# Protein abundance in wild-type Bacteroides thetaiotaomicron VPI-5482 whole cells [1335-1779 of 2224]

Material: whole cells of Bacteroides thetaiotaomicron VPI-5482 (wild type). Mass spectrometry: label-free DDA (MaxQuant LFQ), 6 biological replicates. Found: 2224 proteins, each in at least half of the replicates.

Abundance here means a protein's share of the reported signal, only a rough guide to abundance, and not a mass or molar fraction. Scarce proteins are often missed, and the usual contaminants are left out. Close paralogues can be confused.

rank,symbol,name,share (ppm),detected_in
1335,BT_0828,"dTDP-4-dehydrorhamnose 3,5-epimerase (EC 5.1.3.13) (Thymidine diphospho-4-keto-rhamnose 3,5-epimerase)",74,6/6
1336,hutI,Imidazolonepropionase,74,6/6
1337,BT_1489,"Vitamin B12 receptor, outer membrane",74,6/6
1338,BT_1346,Capsule biosynthesis protein capA,74,6/6
1339,BT_1183,"Two-component system sensor histidine kinase/response regulator, hybrid (One component system)",74,6/6
1340,BT_0674,Carboxynorspermidine/carboxyspermidine decarboxylase (EC 4.1.1.96),74,6/6
1341,BT_0754,SusC homolog,74,6/6
1342,BT_4737,Pyruvate formate-lyase-activating enzyme (EC 1.97.1.4),74,6/6
1343,BT_2695,FecR domain-containing protein,73,6/6
1344,BT_2153,Putative Fe-S oxidoreductase,73,6/6
1345,BT_0350,Xylulose kinase (Xylulokinase),73,6/6
1346,BT_1340,Putative lipopolysaccharide biosynthesis glycosyltransferase,73,6/6
1347,BT_3235,BACON domain-containing protein,73,6/6
1348,BT_4379,Putative oxalate:formate antiporter,73,6/6
1349,BT_4451,Putative MTA/SAH nucleosidase,73,6/6
1350,BT_2756,Anaerobic C4-dicarboxylate transporter dcuB,73,6/6
1351,BT_0284,Putative peptidoglycan binding protein (LPXTG motif),73,6/6
1352,BT_1977,DUF3843 family protein,73,6/6
1353,nth,Endonuclease III (EC 4.2.99.18) (DNA-(apurinic or apyrimidinic site) lyase),73,6/6
1354,BT_0486,Altronate hydrolase,73,6/6
1355,BT_2630,Endo/exonuclease/phosphatase domain-containing protein,73,6/6
1356,BT_4458,pyridoxal kinase (EC 2.7.1.35),72,6/6
1357,BT_3165,tRNA/rRNA methyltransferase,72,6/6
1358,engB,Probable GTP-binding protein EngB,72,6/6
1359,BT_1227,Lipoprotein,72,6/6
1360,BT_0755,SusD homolog,72,5/6
1361,BT_1678,DUF2520 domain-containing protein,72,6/6
1362,BT_2018,Phosphoesterase (EC 3.1.4.-),72,6/6
1363,BT_1101,Putative sodium/proton antiporter,72,6/6
1364,BT_2388,ATP-binding protein,71,6/6
1365,BT_1676,dTTP/UTP pyrophosphatase,71,6/6
1366,recF,DNA replication and repair protein RecF,71,6/6
1367,BT_3035,Carboxy-terminal processing protease,71,6/6
1368,BT_0882,GTP cyclohydrolase 1 type 2 homolog,71,6/6
1369,BT_1770,Putative transmembrane protein,71,6/6
1370,BT_1484,AAA-ATPase_like domain-containing protein,71,6/6
1371,BT_4638,DUF47 domain-containing protein,71,6/6
1372,BT_4059,"NADH dehydrogenase I, chain M",71,6/6
1373,BT_4698,DUF488 family protein,71,6/6
1374,BT_0630,Exodeoxyribonuclease,70,6/6
1375,BT_3809,ABC transporter ATP-binding protein,70,6/6
1376,BT_1118,SusD homolog,70,6/6
1377,BT_3820,"Putative DNA polymerase III, delta subunit",70,6/6
1378,BT_0740,Flavoredoxin,70,5/6
1379,BT_2007,TsaD domain-containing protein,69,6/6
1380,BT_0677,Thioredoxin (TRX),69,6/6
1381,dacA,Diadenylate cyclase (DAC) (EC 2.7.7.85) (Cyclic-di-AMP synthase) (c-di-AMP synthase),69,6/6
1382,BT_3153,Putative DNA-binding protein,68,6/6
1383,BT_0148,Putative hemolysin,68,6/6
1384,dxr,1-deoxy-D-xylulose 5-phosphate reductoisomerase,68,6/6
1385,BT_3790,DUF4361 domain-containing protein,68,6/6
1386,BT_0809,Putative lipoprotein,68,6/6
1387,BT_2056,"Hydrolase, putative",68,6/6
1388,BT_4155,Pectate lyase,68,6/6
1389,dxs,1-deoxy-D-xylulose-5-phosphate synthase,68,6/6
1390,mutS,DNA mismatch repair protein MutS,68,6/6
1391,BT_0356,Aldose 1-epimerase (EC 5.1.3.3),68,6/6
1392,hsdM,Type I restriction enzyme BthVORF4518P methylase subunit,68,6/6
1393,BT_1154,ATP-independent RNA helicase,68,6/6
1394,BT_1349,dTDP-4-dehydrorhamnose epimerase-like protein,67,6/6
1395,BT_3921,Putative TonB exported protein,67,5/6
1396,BT_2199,"Alpha-1,2-mannosidase",67,6/6
1397,BT_0599,UDP-glucose 6-dehydrogenase (EC 1.1.1.22),67,6/6
1398,prfA,Peptide chain release factor 1,67,6/6
1399,BT_2782,Long-chain-fatty-acid--CoA ligase,67,6/6
1400,BT_1834,Putative hydrogenase,67,6/6
1401,BT_2690,Histidine ammonia-lyase (EC 4.3.1.3),67,6/6
1402,BT_1635,"Two-component system sensor histidine kinase/response regulator, hybrid (One-component system)",67,6/6
1403,BT_2928,Ricin B-type lectin domain-containing protein,67,6/6
1404,BT_2663,Tetratricopeptide repeat family protein,67,6/6
1405,BT_4493,Putative sugar nucleotide epimerase,67,6/6
1406,BT_0257,Xanthan lyase,66,6/6
1407,BT_2040,Putative outer membrane efflux protein,66,6/6
1408,BT_4364,DUF4105 domain-containing protein,66,6/6
1409,BT_3369,Glycoside transferase family 4,66,6/6
1410,BT_4214,Hydrolase of the alpha/beta superfamily,66,6/6
1411,BT_1625,Putative exported fucosidase,65,6/6
1412,BT_4347,RNA polymerase ECF-type sigma factor,65,6/6
1413,BT_0435,DUF5109 domain-containing protein,65,5/6
1414,BT_3982,"ATP-dependent exoDNAse (Exonuclease V), alpha subunit-helicase superfamily I member",65,5/6
1415,BT_2620,Alpha-glucosidase,65,6/6
1416,BT_0781,DUF169 domain-containing protein,65,6/6
1417,BT_1448,Biotin carboxyl carrier protein,65,6/6
1418,BT_p548201,Restriction endonuclease,64,6/6
1419,rex,Redox-sensing transcriptional repressor Rex,64,6/6
1420,BT_1480,DUF3805 domain-containing protein,64,6/6
1421,pfkA3,ATP-dependent 6-phosphofructokinase 3,64,6/6
1422,BT_4533,Exonuclease,64,6/6
1423,BT_4627,site-specific DNA-methyltransferase (adenine-specific) (EC 2.1.1.72),64,6/6
1424,BT_1975,tRNA nucleotidyltransferase,64,6/6
1425,BT_2164,MarR family transcriptional regulator,64,6/6
1426,BT_1396,"Transcription regulator, AraC family",64,6/6
1427,BT_1412,Iron-sulfur flavoprotein,63,6/6
1428,BT_2412,Putative collagenase,63,6/6
1429,BT_3236,DUF4987 domain-containing protein,63,6/6
1430,BT_2549,Putative carboxypeptidase,63,6/6
1431,BT_1494,Fer4_19 domain-containing protein,63,5/6
1432,chuR,Serine-type anaerobic sulfatase-maturating enzyme,63,6/6
1433,BT_2749,Putative membrane-associated HD superfamily hydrolase,63,6/6
1434,BT_2407,NAD-utilizing dehydrogenase,63,6/6
1435,BT_4117,DUF2154 domain-containing protein,63,6/6
1436,BT_1234,Crp/Fnr family transcriptional regulator,62,6/6
1437,BT_2012,ATP-binding protein,62,6/6
1438,BT_0502,TonB-dependent outer membrane receptor,62,6/6
1439,BT_4600,AAA-ATPase_like domain-containing protein,62,6/6
1440,BT_3720,Aminotransferase (EC 2.6.1.-),62,6/6
1441,BT_0165,Peptidyl-prolyl cis-trans isomerase (EC 5.2.1.8),62,6/6
1442,rlmH,Ribosomal RNA large subunit methyltransferase H,62,6/6
1443,BT_1809,"Conserved protein, with weak BamHI domain",62,6/6
1444,BT_0219,Thioredoxin C-2,62,6/6
1445,BT_0811,Putative tRNA/rRNA methyltransferase,62,6/6
1446,sucC,Succinate--CoA ligase [ADP-forming] subunit beta,62,6/6
1447,BT_1009,Dihydroorotate dehydrogenase (quinone) (EC 1.3.5.2) (DHOdehase) (Dihydroorotate oxidase),62,6/6
1448,BT_4316,Putative lipoprotein,61,6/6
1449,bioB,Biotin biosynthesis bifunctional protein BioAB,61,6/6
1450,BT_0635,Putative transcriptional regulator,61,6/6
1451,hisH,Imidazole glycerol phosphate synthase subunit HisH,61,6/6
1452,hisA,1-(5-phosphoribosyl)-5-[(5-phosphoribosylamino)methylideneamino] imidazole-4-carboxamide isomerase,61,6/6
1453,BT_4332,3'-5' exonuclease-like protein,61,6/6
1454,BT_2498,Putative outer membrane efflux protein,61,6/6
1455,BT_1742,Carbon starvation protein A,61,5/6
1456,BT_1698,Putative oxaloacetate decarboxylase gamma chain,61,6/6
1457,BT_1872,Periplasmic beta-glucosidase,61,6/6
1458,BT_0132,"Alpha-glucosidase, putative",61,5/6
1459,BT_3665,Alpha-L-fucosidase,60,6/6
1460,dtd,D-aminoacyl-tRNA deacylase,60,6/6
1461,BT_0890,Putative DNA-binding protein,60,5/6
1462,BT_3897,Putative thiol:disulfide interchange protein DsbE,60,6/6
1463,BT_0243,1-acyl-sn-glycerol-3-phosphate acyltransferase (EC 2.3.1.51),60,6/6
1464,BT_3224,Cytokinin riboside 5'-monophosphate phosphoribohydrolase (EC 3.2.2.n1),60,6/6
1465,BT_1069,ParB domain-containing protein,60,6/6
1466,BT_4630,HTH domain-containing protein,60,6/6
1467,BT_1479,ABC transporter ATP-binding protein,60,6/6
1468,BT_2230,DNA polymerase III subunit alpha (EC 2.7.7.7),60,6/6
1469,BT_3805,Two-component system sensor histidine kinase,59,6/6
1470,BT_4411,DUF4627 domain-containing protein,59,6/6
1471,nuoH,NADH-quinone oxidoreductase subunit H,59,6/6
1472,BT_3264,Putative pyrophosphatase,59,6/6
1473,BT_1677,Putative hydrolase,59,6/6
1474,BT_1538,Peptidoglycan hydrolase,59,6/6
1475,BT_2013,Putative phosphohydrolase,59,6/6
1476,BT_0955,HlyD_D23 domain-containing protein,59,6/6
1477,BT_4517,type I site-specific deoxyribonuclease (EC 3.1.21.3),58,6/6
1478,BT_3994,"Putative alpha-1,2-mannosidase",58,6/6
1479,BT_0439,SusC homolog,58,6/6
1480,BT_3930,SPOR domain-containing protein,58,6/6
1481,BT_4506,Putative acetyltransferase,57,6/6
1482,BT_4247,SusC homolog,57,6/6
1483,smpB,SsrA-binding protein,57,5/6
1484,BT_1490,YncE family protein,57,6/6
1485,BT_4107,"Putative phosphotransferase enzyme II, C component",57,6/6
1486,BT_0778,Polyphosphate kinase 2-like protein,57,6/6
1487,BT_0221,Putative ATPase,57,6/6
1488,BT_0791,NUDIX hydrolase,56,5/6
1489,BT_2494,"ABC transporter, ATP-binding protein",56,6/6
1490,BT_3148,DUF6562 domain-containing protein,56,6/6
1491,fcl,"GDP-L-fucose synthase (EC 1.1.1.271) (GDP-4-keto-6-deoxy-D-mannose-3,5-epimerase-4-reductase)",56,6/6
1492,BT_4241,beta-galactosidase (EC 3.2.1.23) (Lactase),56,6/6
1493,BT_4480,Putative cell surface protein,56,6/6
1494,hisC,Histidinol-phosphate aminotransferase,56,6/6
1495,BT_2371,Putative protease/amidase,56,6/6
1496,mraY,Phospho-N-acetylmuramoyl-pentapeptide-transferase,56,6/6
1497,radA,DNA repair protein RadA,56,6/6
1498,BT_3936,prephenate dehydratase (EC 4.2.1.51),56,6/6
1499,BT_3241,SusD homolog,56,6/6
1500,BT_2650,NYN domain-containing protein,55,5/6
1501,BT_3862,Endo-alpha-mannosidase,55,6/6
1502,BT_4004,Lipid-A-disaccharide synthase (EC 2.4.1.182),55,6/6
1503,BT_4322,DAGKc domain-containing protein,55,6/6
1504,BT_3398,Putative lipoprotein,55,6/6
1505,BT_3868,"Beta-N-hexosaminidase, glycosyl hyrolase family 20",55,6/6
1506,BT_2050,Putative lipoprotein,55,6/6
1507,BT_3529,Aldose 1-epimerase (EC 5.1.3.3),55,6/6
1508,BT_2189,Aminopeptidase,55,6/6
1509,BT_3362,Heptosyltransferase,55,6/6
1510,BT_1275,L-fuculose kinase,54,6/6
1511,BT_2082,OMP_b-brl_2 domain-containing protein,54,6/6
1512,BT_3753,Endo-beta-N-acetylglucosaminidase F2 (Mannosyl-glycoprotein endo-beta-N-acetyl-glucosaminidase F2),54,6/6
1513,BT_2159,Putative oxidoreductase,54,6/6
1514,BT_2119,"Transmembrane protein, possibly involved in transport",54,6/6
1515,BT_4318,ATP-binding protein,54,6/6
1516,BT_1844,"Transcriptional regulator, putative iron uptake regulation protein",54,6/6
1517,BT_3520,SusD homolog,54,6/6
1518,BT_4250,RNA polymerase ECF-type sigma factor,54,6/6
1519,BT_0324,DUF4252 domain-containing protein,54,6/6
1520,BT_1327,Putative alkaline phosphatase,53,6/6
1521,BT_2039,"Cation efflux system protein, AcrB/AcrD/AcrF family protein",53,6/6
1522,BT_2252,Multidrug efflux membrane fusion protein,53,6/6
1523,BT_p548204,SprT-like domain-containing protein,53,6/6
1524,BT_0684,Putative long-chain-fatty-acid--CoA ligase,53,6/6
1525,BT_3249,"Putative zinc ABC transporter, zinc-binding protein",53,6/6
1526,BT_3889,Subtilisin-like serine protease,53,6/6
1527,BT_3933,Chorismate mutase/prephenate dehydratase (TyrA),53,6/6
1528,BT_2245,Coatomer subunit epsilon,53,4/6
1529,BT_4335,Outer membrane lipoprotein-sorting protein,53,6/6
1530,BT_2512,"Cation-transporting ATPase, P-type, putative zinc-transporting ATPase",53,6/6
1531,BT_3375,Aspartate aminotransferase,53,6/6
1532,BT_2362,SusC homolog,53,4/6
1533,BT_0579,Cys-tRNA(Pro)/Cys-tRNA(Cys) deacylase (EC 4.2.-.-),53,6/6
1534,BT_3364,"Tyrosine protein kinase, active site",52,6/6
1535,BT_3979,Putative methyltransferase,52,6/6
1536,BT_0353,Putative sugar epimerase/aldolase,52,6/6
1537,fabH1,Beta-ketoacyl-[acyl-carrier-protein] synthase III 1,52,6/6
1538,BT_0581,"Putative acetyltransferase, GNAT family",52,5/6
1539,BT_4488,DNA-(apurinic or apyrimidinic site) lyase (EC 4.2.99.18),52,6/6
1540,BT_2075,Acyl-ACP thioesterase,52,5/6
1541,BT_2833,Endonuclease/exonuclease/phosphatase-like protein,52,6/6
1542,BT_0690,Two-component system response regulator,52,6/6
1543,rnc,Ribonuclease 3,52,6/6
1544,BT_1059,UDP-glucuronate decarboxylase (EC 4.1.1.35),52,6/6
1545,BT_1316,Putative NADH dehydrogenase/NAD(P)H nitroreductase,52,6/6
1546,BT_3515,Putatuve glycosylhydrolase,52,6/6
1547,BT_3085,Alpha-xylosidase,51,6/6
1548,BT_4333,DUF5063 domain-containing protein,51,6/6
1549,pdxH,Pyridoxine/pyridoxamine 5'-phosphate oxidase,51,6/6
1550,BT_1087,Putative xylanase,51,6/6
1551,queC,7-cyano-7-deazaguanine synthase,51,4/6
1552,BT_2997,DUF4136 domain-containing protein,51,6/6
1553,BT_2958,GH115_C domain-containing protein,51,6/6
1554,BT_3646,Dihydropteroate synthase,51,6/6
1555,BT_3715,NigD-like protein,51,5/6
1556,BT_3073,tRNA-dihydrouridine synthase (EC 1.3.1.-),50,6/6
1557,BT_0702,Chloramphenicol acetyltransferase (CAT-III),50,6/6
1558,BT_4069,DUF6377 domain-containing protein,50,6/6
1559,BT_0116,Arsenical pump-driving ATPase,50,6/6
1560,BT_2441,"Putative 5-nucleotidase/2,3-cyclic phosphodiesterase",50,6/6
1561,BT_4344,DUF3320 domain-containing protein,50,6/6
1562,BT_0305,Putative aminoglycoside efflux pump (Acriflavine resistance protein),49,6/6
1563,ruvB,Holliday junction branch migration complex subunit RuvB,49,6/6
1564,BT_0441,Putative chitobiase,49,4/6
1565,BT_1633,Mannose-1-phosphate guanyltransferase,49,6/6
1566,BT_4039,SusC homolog,49,6/6
1567,BT_p548203,PadR domain-containing protein,49,6/6
1568,BT_3326,tRNA-dihydrouridine synthase (EC 1.3.1.-),49,6/6
1569,BT_0215,Iron uptake regulatory protein,49,6/6
1570,BT_3400,Putative transmembrane protein,49,6/6
1571,BT_1162,Putative outer membrane protein,49,6/6
1572,BT_3847,Peptidyl-prolyl cis-trans isomerase,49,6/6
1573,purN,Phosphoribosylglycinamide formyltransferase (EC 2.1.2.2) (5'-phosphoribosylglycinamide transformylase) (GAR transformylase) (GART),48,6/6
1574,BT_1043,SusD homolog,48,6/6
1575,xpt,Xanthine phosphoribosyltransferase,48,6/6
1576,BT_3943,YrdC-like domain-containing protein,48,6/6
1577,BT_3323,DUF4348 domain-containing protein,48,6/6
1578,BT_0458,Beta-mannosidase,48,6/6
1579,BT_1287,DUF4840 domain-containing protein,48,6/6
1580,BT_4757,Peptidase_C25 domain-containing protein,48,6/6
1581,BT_0954,Putative outer membrane protein,48,6/6
1582,ung,Uracil-DNA glycosylase,48,6/6
1583,BT_1481,DUF553 domain-containing protein,48,6/6
1584,BT_0826,Putative FHA domain protein,48,6/6
1585,BT_2118,"Transporter, AcrB/D/F family",48,5/6
1586,BT_2689,Putative TetR transcriptional regulator,47,6/6
1587,BT_2180,Putative haloacid dehalogenase-like family hydrolase,47,6/6
1588,BT_4108,Glycoside hydrolase family 15,47,5/6
1589,BT_2253,Putative outer membrane protein TolC,47,6/6
1590,BT_2553,AAA-ATPase_like domain-containing protein,47,6/6
1591,folE,GTP cyclohydrolase 1,47,6/6
1592,BT_1665,DUF4286 family protein,47,5/6
1593,BT_1550,Putative petidase,47,6/6
1594,BT_1352,Glycoside transferase family 4,47,6/6
1595,BT_1667,Antitoxin,47,6/6
1596,BT_4244,Peptidase M60 domain-containing protein,46,6/6
1597,BT_4012,"Putative ABC oligo/dipeptide transport, ATP-binding protein",46,6/6
1598,proB,Glutamate 5-kinase,46,6/6
1599,BT_3850,DUF4038 domain-containing protein,46,6/6
1600,BT_4626,Site-specific DNA-methyltransferase (adenine-specific),46,6/6
1601,BT_3169,Alpha-xylosidase,46,6/6
1602,BT_2160,Putative regulatory protein,46,6/6
1603,BT_1848,DNA helicase (EC 3.6.4.12),46,6/6
1604,BT_1663,Pullulanase,46,6/6
1605,BT_2513,Fido domain-containing protein,46,6/6
1606,BT_2048,Dihydrofolate reductase (EC 1.5.1.3),46,6/6
1607,BT_3071,Thioesterase family-like protein,45,4/6
1608,BT_0583,Putative membrane protein,45,6/6
1609,BT_4258,5-formyltetrahydrofolate cyclo-ligase (EC 6.3.3.2),45,6/6
1610,BT_1482,Two-component system response regulator,45,6/6
1611,BT_4703,Chloromuconate cycloisomerase,45,6/6
1612,BT_0249,5-methyltetrahydrofolate--homocysteine methyltransferase or methionine synthase,45,6/6
1613,BT_0931,DUF3800 domain-containing protein,45,5/6
1614,rsgA2,Small ribosomal subunit biogenesis GTPase RsgA 2,45,6/6
1615,BT_4399,Lactonase family protein,45,6/6
1616,BT_2156,Putative sugar phosphate isomerase/epimerase,45,6/6
1617,BT_1833,Two-component system sensor histidine kinase,45,6/6
1618,BT_0524,Putative two-component system response regulator,45,4/6
1619,BT_3432,AAA-ATPase_like domain-containing protein,45,6/6
1620,BT_1561,DUF4783 domain-containing protein,44,6/6
1621,BT_2073,Putative helicase,44,6/6
1622,BT_4369,LPS export ABC transporter periplasmic protein LptC,44,6/6
1623,BT_1078,UPF0301 protein BT_1078,44,6/6
1624,BT_3348,Putative unsaturated glucuronyl hydrolase,44,6/6
1625,BT_2404,asparaginase (EC 3.5.1.1),44,6/6
1626,BT_1754,"Two-component system sensor histidine kinase/response regulator, hybrid (One component system)",44,6/6
1627,BT_3528,Glycoside hydrolase family 125 protein,44,6/6
1628,BT_2439,Beta-N-acetylglucosaminidase,44,6/6
1629,BT_1367,"Hydrolase, metal-dependent",44,6/6
1630,BT_0625,Replicative DNA helicase (EC 3.6.4.12),44,6/6
1631,BT_2805,SusC homolog,44,6/6
1632,BT_0729,Transcriptional regulator,44,5/6
1633,BT_1927,Lipoprotein,44,6/6
1634,BT_1540,Transcriptional regulator,44,6/6
1635,BT_2759,DUF2795 domain-containing protein,44,4/6
1636,BT_4053,Putative membrane transport protein,43,6/6
1637,BT_1825,GDYXXLXY domain-containing protein,43,3/6
1638,BT_1813,Lipid A phosphoethanolamine transferase,43,6/6
1639,BT_0785a,Integrase,43,6/6
1640,BT_3246,Polysaccharide deacetylase,43,6/6
1641,BT_2744,Acetyltransferase,43,5/6
1642,BT_4469,Uracil-DNA glycosylase family protein,43,6/6
1643,trpB,Tryptophan synthase beta chain,43,6/6
1644,BT_4105,Hexuronate transporter,43,6/6
1645,BT_3463,DUF4292 domain-containing protein,43,6/6
1646,BT_3464,Putative peptidase,43,6/6
1647,BT_0746,Putative zinc protease,43,6/6
1648,nadK,NAD kinase,43,6/6
1649,BT_4562,OMP_b-brl domain-containing protein,43,6/6
1650,BT_0484,SusD homolog,43,6/6
1651,BT_0774,Conserved protein with a conserved patatin-like phospholipase domain,43,6/6
1652,BT_0821,Putative permease,43,6/6
1653,BT_3462,TPR domain protein,43,6/6
1654,BT_3522,Concanavalin A-like lectin/glucanase,43,6/6
1655,BT_0066,Major outer membrane protein OmpA,43,6/6
1656,BT_4519,DUF1016 domain-containing protein,42,6/6
1657,BT_2081,PCMD domain-containing protein,42,6/6
1658,BT_4395,O-GlcNAcase BT_4395,42,6/6
1659,BT_0998,Two-component system sensor histidine kinase,42,6/6
1660,BT_3209,SAM dependent methyltransferase-like protein,42,6/6
1661,BT_0603,PS_pyruv_trans domain-containing protein,42,6/6
1662,BT_1453,L-lactate permease,42,6/6
1663,BT_3368,Glycoside transferase family 4,42,6/6
1664,BT_2032,SusC homolog,42,6/6
1665,BT_1209,Cytochrome D ubiquinol oxidase subunit II,42,6/6
1666,BT_3849,OstA-like_N domain-containing protein,42,6/6
1667,BT_0412,Putative Na+/sulfate symporter,42,6/6
1668,BT_3761,GNAT family N-acetyltransferase,42,3/6
1669,BT_1924,Putative metal-dependent hydrolase,42,6/6
1670,BT_0008,GCN5-related N-acetyltransferase,42,6/6
1671,BT_3465,"Two-component system sensor histidine kinase/response regulator, hybrid (One-component system)",42,6/6
1672,BT_3168,Putative Fe-S oxidoreductase,42,5/6
1673,BT_3511,DUF3828 domain-containing protein,42,5/6
1674,BT_1836,Thiamine biosynthesis protein ThiH,41,6/6
1675,trpA,Tryptophan synthase alpha chain,41,6/6
1676,BT_0886,Putative cation efflux pump,41,6/6
1677,BT_0610,"Lipopolysaccharide biosynthesis protein, putative glycosyltransferase",41,6/6
1678,BT_2095,Putative surface layer protein,41,6/6
1679,BT_4011,site-specific DNA-methyltransferase (adenine-specific) (EC 2.1.1.72),41,6/6
1680,BT_0647,Thiamine phosphate pyrophosphorylase,41,6/6
1681,BT_0584,Putative outer membrane protein,41,6/6
1682,BT_4756,Response regulatory domain-containing protein,41,6/6
1683,BT_3023,Type I phosphodiesterase / nucleotide pyrophosphatase,41,6/6
1684,BT_0245,ATP-dependent exonuclease sbcC,41,6/6
1685,BT_2355,site-specific DNA-methyltransferase (adenine-specific) (EC 2.1.1.72),41,6/6
1686,BT_4412,Transglutaminase-like protein,41,6/6
1687,BT_2182,DUF1349 domain-containing protein,41,6/6
1688,BT_3041,Histone-like bacterial DNA-binding protein,41,6/6
1689,BT_3343,Putative phenylacetic acid degradation protein,40,6/6
1690,BT_1922,Putative N-acetylmuramoyl-L-alanine amidase,40,6/6
1691,BT_4716,Redox-sensitive transcriptional activator,40,6/6
1692,BT_1400,Putative hydrolase,40,6/6
1693,potA,Spermidine/putrescine import ATP-binding protein PotA,40,6/6
1694,BT_3370,Glycoside transferase family 2,40,6/6
1695,BT_3957,Transcriptional regulator,40,6/6
1696,BT_1258,Putative acetyltransferase,40,6/6
1697,hisD,Histidinol dehydrogenase,39,6/6
1698,BT_2133,LptD_2 domain-containing protein,39,6/6
1699,BT_0928,Two-component system response regulator,39,6/6
1700,BT_1046,SusC homolog,39,6/6
1701,BT_0896,Putative patatin-like phospholipase,39,6/6
1702,BT_1883,"Putative alpha-1,6-mannanase",39,6/6
1703,BT_2826,"Two-component system sensor histidine kinase/response regulator, hybrid (One component system)",39,6/6
1704,BT_4403,Putative anti-sigma factor,39,6/6
1705,tdk,Thymidine kinase,39,6/6
1706,BT_4520,Putative type I restriction enzyme S.BthVORF4518AP,39,6/6
1707,BT_3780,"Putative glycosidase, PH117-related",39,6/6
1708,ruvA,Holliday junction branch migration complex subunit RuvA,39,5/6
1709,BT_3288,Putative integral membrane protein,39,6/6
1710,BT_3332,SusC homolog,39,6/6
1711,rnhB,Ribonuclease HII,39,6/6
1712,mnmA3,tRNA-specific 2-thiouridylase MnmA 3,39,6/6
1713,BT_2373,DUF3858 domain-containing protein,39,6/6
1714,BT_0082,HNH_5 domain-containing protein,39,6/6
1715,BT_4239,DUF3256 family protein,38,5/6
1716,proA,Gamma-glutamyl phosphate reductase,38,6/6
1717,BT_1950,"Fe3+ ABC transporter, ATP-binding protein",38,6/6
1718,BT_0285,Putative tolQ-type transport protein,38,6/6
1719,menG,Demethylmenaquinone methyltransferase,38,6/6
1720,BT_4419,TACC_C domain-containing protein,38,6/6
1721,BT_3996,Putative peptidase,38,6/6
1722,recX,Regulatory protein RecX,38,6/6
1723,BT_3434,Acyloxyacyl hydrolase,38,6/6
1724,BT_3152,ATP-dependent DNA helicase,38,6/6
1725,uvrC,UvrABC system protein C,38,6/6
1726,BT_0586,Lipoprotein,38,6/6
1727,BT_3694,Glycoside transferase family 2,38,6/6
1728,BT_3661,Alpha-glucosidase,38,5/6
1729,BT_2152,Putative acetyltransferase,37,6/6
1730,ybeY,Endoribonuclease YbeY,37,6/6
1731,BT_4100,Putative lipoprotein,37,6/6
1732,BT_0442,Glycerophosphoryl diester phosphodiesterase,37,5/6
1733,BT_3772,Ribosomal large subunit pseudouridine synthase D,37,6/6
1734,BT_2374,DUF3857 domain-containing protein,37,6/6
1735,ispD,2-C-methyl-D-erythritol 4-phosphate cytidylyltransferase,37,6/6
1736,BT_2433,Two-component system response regulator,37,6/6
1737,BT_3334,"Two-component system sensor histidine kinase/response regulator, hybrid (One-component system)",37,6/6
1738,BT_1464,"Putative acetyltransferase, (GNAT) family",37,5/6
1739,BT_1851,TPR-repeat-containing protein,37,6/6
1740,BT_0532,Anthranilate synthase component I,37,6/6
1741,BT_3084,"Lipase, putative",37,6/6
1742,BT_4178,"Two-component system sensor histidine kinase/response regulator, hybrid (One-component system)",37,5/6
1743,BT_0526,asparaginase (EC 3.5.1.1),36,6/6
1744,BT_3858,"Alpha-1,2-mannosidase",36,6/6
1745,BT_0885,Putative cation efflux pump,36,6/6
1746,BT_3527,"Alpha-1,2-mannosidase",36,6/6
1747,BT_0483,SusC homolog,36,6/6
1748,BT_1314,Dipeptidyl-peptidase VI,36,6/6
1749,BT_0731,Occludin,36,5/6
1750,BT_4601,Histone-like bacterial DNA-binding protein,36,6/6
1751,BT_3585,Putative oxidoreductase,36,6/6
1752,BT_1897,Putative lemA protein,36,6/6
1753,BT_1752,DUF2029 domain-containing protein,36,3/6
1754,BT_0487,Transcriptional regulator,36,6/6
1755,BT_2815,Putative mutT family protein,35,5/6
1756,BT_1940,DUF3991 domain-containing protein,35,6/6
1757,BT_2405,AAA_14 domain-containing protein,35,6/6
1758,trpD,Anthranilate phosphoribosyltransferase,35,6/6
1759,BT_3091,Putative regulatory protein,35,6/6
1760,BT_1528,histidine kinase (EC 2.7.13.3),35,6/6
1761,BT_2802,TPR_REGION domain-containing protein,35,6/6
1762,BT_0944,Acetyltransferase,35,6/6
1763,BT_2811,Alkyl hydroperoxide reductase subunit F,35,6/6
1764,BT_1838,Putative alanyl dipeptidyl peptidase,34,6/6
1765,BT_0853,Putative methyltransferase,34,5/6
1766,BT_4563,Calcium-binding protein P,34,6/6
1767,BT_3990,"Putative alpha-1,2-mannosidase",34,6/6
1768,BT_0383,Putative UDP-N-acetylglucosamine 2-epimerase,34,6/6
1769,BT_1274,L-fuculose-1-phosphate aldolase,34,6/6
1770,BT_3654,Beta-galactosidase,34,6/6
1771,BT_2042,tRNA and rRNA cytosine-C5-methylase,33,6/6
1772,BT_2141,Putative N-acetylmuramoyl-L-alanine amidase amiA,33,6/6
1773,BT_1810,GAF domain-containing protein,33,5/6
1774,BT_0608,Glycoside transferase family 4,33,3/6
1775,BT_2579,DUF2971 domain-containing protein,33,6/6
1776,BT_1236,"2,3-cyclic-nucleotide 2-phosphodiesterase",33,6/6
1777,BT_2502,DUF3300 domain-containing protein,33,6/6
1778,BT_0199,Thioesterase superfamily like protein,33,6/6
1779,BT_4598,NYN domain-containing protein,33,6/6